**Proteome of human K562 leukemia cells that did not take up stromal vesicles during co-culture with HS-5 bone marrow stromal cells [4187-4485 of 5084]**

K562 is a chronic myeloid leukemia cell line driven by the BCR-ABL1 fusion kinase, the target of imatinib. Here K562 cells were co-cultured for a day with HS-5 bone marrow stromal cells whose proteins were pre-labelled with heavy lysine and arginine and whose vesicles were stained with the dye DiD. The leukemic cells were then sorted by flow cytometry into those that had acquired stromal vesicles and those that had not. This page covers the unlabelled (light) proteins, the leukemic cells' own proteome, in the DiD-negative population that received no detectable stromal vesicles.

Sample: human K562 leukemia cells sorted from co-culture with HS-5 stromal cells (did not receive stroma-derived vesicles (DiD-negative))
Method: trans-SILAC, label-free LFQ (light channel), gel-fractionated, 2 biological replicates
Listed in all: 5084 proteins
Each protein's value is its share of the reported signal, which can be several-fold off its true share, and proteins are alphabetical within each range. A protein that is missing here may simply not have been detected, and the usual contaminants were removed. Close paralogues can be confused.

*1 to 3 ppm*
ACE, Angiotensin-converting enzyme
ACOT8, Acyl-coenzyme A thioesterase 8
ACP2, Lysosomal acid phosphatase
ACTR6, Actin-related protein 6
ACTR8, Actin-related protein 8
ADA, Adenosine deaminase
ADGRE2, Adhesion G protein-coupled receptor E2
AGPAT2, 1-acyl-sn-glycerol-3-phosphate acyltransferase beta
ALG13, UDP-N-acetylglucosamine transferase subunit ALG13
AMD1, S-adenosylmethionine decarboxylase proenzyme
ANGEL2, Protein angel homolog 2
ANKRD52, Serine/threonine-protein phosphatase 6 regulatory ankyrin repeat subunit C
ANXA3, Annexin A3
AP4B1, AP-4 complex subunit beta-1
APPL1, DCC-interacting protein 13-alpha
APTX, Aprataxin
ARFIP2, Arfaptin-2
ARHGEF6, Rho guanine nucleotide exchange factor 6
ARID1B, AT-rich interactive domain-containing protein 1B
ARV1, Protein ARV1
ASB3, Ankyrin repeat and SOCS box protein 3
ATF6B, Cyclic AMP-dependent transcription factor ATF-6 beta
ATPAF1, ATP synthase mitochondrial F1 complex assembly factor 1
B3GALT6, Beta-1,3-galactosyltransferase 6
B3GNT2, N-acetyllactosaminide beta-1,3-N-acetylglucosaminyltransferase 2
B4GALT1, Beta-1,4-galactosyltransferase 1
BAK1, Bcl-2 homologous antagonist/killer
BAP1, Ubiquitin carboxyl-terminal hydrolase BAP1
BECN1, Beclin-1
BRD8, Bromodomain-containing protein 8
C15orf39, Uncharacterized protein C15orf39
C2CD2L, Phospholipid transfer protein C2CD2L
C9orf78, Splicing factor C9orf78
CALCOCO2, Calcium-binding and coiled-coil domain-containing protein 2
CARD19, Caspase recruitment domain-containing protein 19
CARD9, Caspase recruitment domain-containing protein 9
CARHSP1, Calcium-regulated heat-stable protein 1
CCDC91, Coiled-coil domain-containing protein 91
CCNY, Cyclin-Y
CDC7, Cell division cycle 7-related protein kinase
CDCA2, Cell division cycle-associated protein 2
CDK5RAP2, CDK5 regulatory subunit-associated protein 2
CDK8/CDK19, Cyclin-dependent kinase 8
CENPF, Centromere protein F
CENPH, Centromere protein H
CENPK, Centromere protein K
CEP85, Centrosomal protein of 85 kDa
CHAC2, Glutathione-specific gamma-glutamylcyclotransferase 2
CHAMP1, Chromosome alignment-maintaining phosphoprotein 1
CHD2, Chromodomain-helicase-DNA-binding protein 2
CHD8, Chromodomain-helicase-DNA-binding protein 8
CHMP4B, Charged multivesicular body protein 4b
CHST14, Carbohydrate sulfotransferase 14
CIAO3, Cytosolic iron-sulfur assembly component 3
CLN5, Bis(monoacylglycero)phosphate synthase CLN5
CLN6, Ceroid-lipofuscinosis neuronal protein 6
CNOT4, CCR4-NOT transcription complex subunit 4
CNST, Consortin
COMMD10, COMM domain-containing protein 10
COMMD4, COMM domain-containing protein 4
CPTP, Ceramide-1-phosphate transfer protein
CT55, Cancer/testis antigen 55
CYB5A, Cytochrome b5
CYB5R4, Cytochrome b5 reductase 4
DCTN5, Dynactin subunit 5
DCTN6, Dynactin subunit 6
DECR2, Peroxisomal 2,4-dienoyl-CoA reductase [(3E)-enoyl-CoA-producing]
DEGS1, Sphingolipid delta(4)-desaturase DES1
DENND4A, C-myc promoter-binding protein
DENND4C, DENN domain-containing protein 4C
DERA, Deoxyribose-phosphate aldolase
DGKZ, Diacylglycerol kinase zeta
DHDDS, Dehydrodolichyl diphosphate synthase complex subunit DHDDS
DHRS13, Dehydrogenase/reductase SDR family member 13
DHTKD1, 2-oxoadipate dehydrogenase complex component E1
DHX40, Probable ATP-dependent RNA helicase DHX40
DICER1, Endoribonuclease Dicer
DIDO1, Death-inducer obliterator 1
DMAC2, Distal membrane-arm assembly complex protein 2
DNTTIP2, Deoxynucleotidyltransferase terminal-interacting protein 2
DOCK9, Dedicator of cytokinesis protein 9
DSCC1, Sister chromatid cohesion protein DCC1
DSN1, Kinetochore-associated protein DSN1 homolog
DUSP11, RNA/RNP complex-1-interacting phosphatase
ECT2, Protein ECT2
ELOVL1, Very long chain fatty acid elongase 1
EML2, Echinoderm microtubule-associated protein-like 2
EML3, Echinoderm microtubule-associated protein-like 3
EOGT, EGF domain-specific O-linked N-acetylglucosamine transferase
EPCAM, Epithelial cell adhesion molecule
ERBIN, Erbin
ERCC5, DNA excision repair protein ERCC-5
FAM118B, Protein FAM118B
FAM234A, Protein FAM234A
FAM234B, Protein FAM234B
FAM3C, Protein FAM3C
FAM83A, Protein FAM83A
FAM8A1, Protein FAM8A1
FANCG, Fanconi anemia group G protein
FBXL6, F-box/LRR-repeat protein 6
FBXO30, F-box only protein 30
FBXO45, F-box/SPRY domain-containing protein 1
FIRRM, FIGNL1-interacting regulator of recombination and mitosis
FLCN, Folliculin
FOXRED2, FAD-dependent oxidoreductase domain-containing protein 2
FTO, Alpha-ketoglutarate-dependent dioxygenase FTO
FUNDC1, FUN14 domain-containing protein 1
GALC, Galactocerebrosidase
GAMT, Guanidinoacetate N-methyltransferase
GATD1, Glutamine amidotransferase-like class 1 domain-containing protein 1
GCAT, 2-amino-3-ketobutyrate coenzyme A ligase, mitochondrial
GCFC2, Intron Large complex component GCFC2
GCHFR, GTP cyclohydrolase 1 feedback regulatory protein
GET1, Guided entry of tail-anchored proteins factor 1
GIT1, ARF GTPase-activating protein GIT1
GNB4, Guanine nucleotide-binding protein subunit beta-4
GOLGA3, Golgin subfamily A member 3
GPAM, Glycerol-3-phosphate acyltransferase 1, mitochondrial
GPS2, G protein pathway suppressor 2
GRAMD1A, Protein Aster-A
GRK6, G protein-coupled receptor kinase 6
GSE1, Genetic suppressor element 1
GSTZ1, Maleylacetoacetate isomerase
GXYLT1, Glucoside xylosyltransferase 1
H2AC6/H2AC25/H2AC4, Histone H2A type 1-C
H3-3A/H3-5, Histone H3.3
H6PD, GDH/6PGL endoplasmic bifunctional protein
HAUS1, HAUS augmin-like complex subunit 1
HSD17B7, 3-keto-steroid reductase/17-beta-hydroxysteroid dehydrogenase 7
ICAM1, Intercellular adhesion molecule 1
IKBKG, NF-kappa-B essential modulator
ISCA1, Iron-sulfur cluster assembly 1 homolog, mitochondrial
ITFG2, KICSTOR complex protein ITFG2
IVNS1ABP, Influenza virus NS1A-binding protein
KCNN4, Intermediate conductance calcium-activated potassium channel protein 4
KCTD15, BTB/POZ domain-containing protein KCTD15
KIF13B, Kinesin-like protein KIF13B
KIF5A, Kinesin heavy chain isoform 5A
L3MBTL2, Lethal(3)malignant brain tumor-like protein 2
LARP1B, La-related protein 1B
LATS1, Serine/threonine-protein kinase LATS1
LDLR, Low-density lipoprotein receptor
LDLRAP1, Low density lipoprotein receptor adapter protein 1
LMTK2, Serine/threonine-protein kinase LMTK2
LRIG2, Leucine-rich repeats and immunoglobulin-like domains protein 2
MACROD1, ADP-ribose glycohydrolase MACROD1
MAGEA3, Melanoma-associated antigen 3
MAGEA6/MAGEA2, Melanoma-associated antigen 6
MAP2K3, Dual specificity mitogen-activated protein kinase kinase 3
MAP4, Microtubule-associated protein 4
MAPKAPK3, MAP kinase-activated protein kinase 3
MELK, Maternal embryonic leucine zipper kinase
MFAP1, Microfibrillar-associated protein 1
MFGE8, Lactadherin
MFSD8, Major facilitator superfamily domain-containing protein 8
MPHOSPH6, M-phase phosphoprotein 6
MPV17L2, Mpv17-like protein 2
MT-ND1, NADH-ubiquinone oxidoreductase chain 1
MTF2, Metal-response element-binding transcription factor 2
MTMR1, Phosphatidylinositol-3-phosphate phosphatase MTMR1
MYH6, Myosin-6
MZT2A/MZT2B, Mitotic-spindle organizing protein 2A
NAA35, N-alpha-acetyltransferase 35, NatC auxiliary subunit
NANP, N-acylneuraminate-9-phosphatase
NCCRP1, F-box only protein 50
NFIC, Nuclear factor 1 C-type
NHERF1, Na(+)/H(+) exchange regulatory cofactor NHE-RF1
NOCT, Nocturnin
NSMCE1, Non-structural maintenance of chromosomes element 1 homolog
NT5C, 5'(3')-deoxyribonucleotidase, cytosolic type
NUMB, Protein numb homolog
OMA1, Metalloendopeptidase OMA1, mitochondrial
OPA3, Optic atrophy 3 protein
ORC6, Origin recognition complex subunit 6
OSBPL2, Oxysterol-binding protein-related protein 2
OXNAD1, Oxidoreductase NAD-binding domain-containing protein 1
PACSIN3, Protein kinase C and casein kinase substrate in neurons protein 3
PBX2, Pre-B-cell leukemia transcription factor 2
PDLIM1, PDZ and LIM domain protein 1
PDSS1, All trans-polyprenyl-diphosphate synthase PDSS1
PECAM1, Platelet endothelial cell adhesion molecule
PEX16, Peroxisomal membrane protein PEX16
PEX19/DCAF8, Peroxisomal biogenesis factor 19
PFDN4, Prefoldin subunit 4
PHPT1, 14 kDa phosphohistidine phosphatase
PIAS4, E3 SUMO-protein ligase PIAS4
PIGN, GPI ethanolamine phosphate transferase 1
PKP4, Plakophilin-4
PLXNA2, Plexin-A2
POLB, DNA polymerase beta
POLR3F, DNA-directed RNA polymerase III subunit RPC6
POP7, Ribonuclease P protein subunit p20
PPL, Periplakin
PPP2R2D, Serine/threonine-protein phosphatase 2A 55 kDa regulatory subunit B delta isoform
PRKCA, Protein kinase C alpha type
PRMT6, Protein arginine N-methyltransferase 6
PRMT9, Protein arginine N-methyltransferase 9
PRRC2C, Protein PRRC2C
PTGFRN, Prostaglandin F2 receptor negative regulator
PTK2B, Protein-tyrosine kinase 2-beta
PTPRS, Receptor-type tyrosine-protein phosphatase S
PTTG1IP, Pituitary tumor-transforming gene 1 protein-interacting protein
PVR, Poliovirus receptor
RAB22A, Ras-related protein Rab-22A
RABGAP1, Rab GTPase-activating protein 1
RAD9A, Cell cycle checkpoint control protein RAD9A
RALGAPB, Ral GTPase-activating protein subunit beta
RAP1A, Ras-related protein Rap-1A
RASA1, Ras GTPase-activating protein 1
RASSF5, Ras association domain-containing protein 5
RBL1, Retinoblastoma-like protein 1
RC3H1, Roquin-1
REEP3, Receptor expression-enhancing protein 3
RELCH, RAB11-binding protein RELCH
REPIN1, DNA-binding protein REPIN1
RHOBTB3, Rho-related BTB domain-containing protein 3
RLF, Zinc finger protein Rlf
RNF214, RING finger protein 214
RNF25, E3 ubiquitin-protein ligase RNF25
RNFT1, E3 ubiquitin-protein ligase RNFT1
RREB1, Ras-responsive element-binding protein 1
RSBN1, Lysine-specific demethylase 9
RSL24D1, Probable ribosome biogenesis protein RLP24
RWDD4, RWD domain-containing protein 4
SAFB, Scaffold attachment factor B1
SAGE1, Sarcoma antigen 1
SAMD4B, Protein Smaug homolog 2
SAP130, Histone deacetylase complex subunit SAP130
SAP30, Histone deacetylase complex subunit SAP30
SART1, U4/U6.U5 tri-snRNP-associated protein 1
SCYL3, Protein-associating with the carboxyl-terminal domain of ezrin
SDHC, Succinate dehydrogenase cytochrome b560 subunit, mitochondrial
SELENOF, Selenoprotein F
SETD1A, Histone-lysine N-methyltransferase SETD1A
SFSWAP, Splicing factor, suppressor of white-apricot homolog
SHROOM1, Protein Shroom1
SIRT6, NAD-dependent protein deacylase sirtuin-6
SLC16A3, Monocarboxylate transporter 4
SLC20A2, Sodium-dependent phosphate transporter 2
SLCO4A1, Solute carrier organic anion transporter family member 4A1
SNX33, Sorting nexin-33
SOS1, Son of sevenless homolog 1
SRBD1, S1 RNA-binding domain-containing protein 1
SRC, Proto-oncogene tyrosine-protein kinase Src
SREBF1, Sterol regulatory element-binding protein 1
STK11IP, Serine/threonine-protein kinase 11-interacting protein
STK3, Serine/threonine-protein kinase 3
STX17, Syntaxin-17
STX7, Syntaxin-7
STX8, Syntaxin-8
SUPT7L, STAGA complex 65 subunit gamma
SUV39H1, Histone-lysine N-methyltransferase SUV39H1
SYNJ2, Synaptojanin-2
TADA1, Transcriptional adapter 1
TBC1D2, TBC1 domain family member 2A
TBC1D7, TBC1 domain family member 7
TBL1X, F-box-like/WD repeat-containing protein TBL1X
TDRD3, Tudor domain-containing protein 3
THAP11, THAP domain-containing protein 11
THAP12, 52 kDa repressor of the inhibitor of the protein kinase
TIA1, Cytotoxic granule associated RNA binding protein TIA1
TIGD1, Tigger transposable element-derived protein 1
TIMM10B, Mitochondrial import inner membrane translocase subunit Tim10 B
TMEM131, Transmembrane protein 131
TMEM135, Transmembrane protein 135
TMEM161B, Transmembrane protein 161B
TRANK1, TPR and ankyrin repeat-containing protein 1
TRAPPC10, Trafficking protein particle complex subunit 10
TRAPPC9, Trafficking protein particle complex subunit 9
TRIM11, E3 ubiquitin-protein ligase TRIM11
TRIM41, E3 ubiquitin-protein ligase TRIM41
TRIP4, Activating signal cointegrator 1
TRMU, Mitochondrial tRNA-specific 2-thiouridylase 1
TTN, Titin
UBE2J1, Ubiquitin-conjugating enzyme E2 J1
UBL7, Ubiquitin-like protein 7
UCKL1, Uridine-cytidine kinase-like 1
UQCC2, Ubiquinol-cytochrome c reductase complex assembly factor 2
USP4, Ubiquitin carboxyl-terminal hydrolase 4
VWDE, von Willebrand factor D and EGF domain-containing protein
WARS2, Tryptophan--tRNA ligase, mitochondrial
WDR13, WD repeat-containing protein 13
WEE1, Wee1-like protein kinase
WRAP73, WD repeat-containing protein WRAP73
XIAP, E3 ubiquitin-protein ligase XIAP
YPEL5, Protein yippee-like 5
ZC3H15, Zinc finger CCCH domain-containing protein 15
ZDHHC20, Palmitoyltransferase ZDHHC20
ZDHHC5, Palmitoyltransferase ZDHHC5
ZDHHC6, Palmitoyltransferase ZDHHC6
ZFPL1, Zinc finger protein-like 1
ZHX1, Zinc fingers and homeoboxes protein 1
ZNF106, Zinc finger protein 106
ZNF131, Zinc finger protein 131
ZNF24, Zinc finger protein 24
ZNF592, Zinc finger protein 592
ZNG1B/ZNG1E/ZNG1A/…, Zinc-regulated GTPase metalloprotein activator 1B
ZRANB2, Zinc finger Ran-binding domain-containing protein 2
ZYG11A, Protein zyg-11 homolog A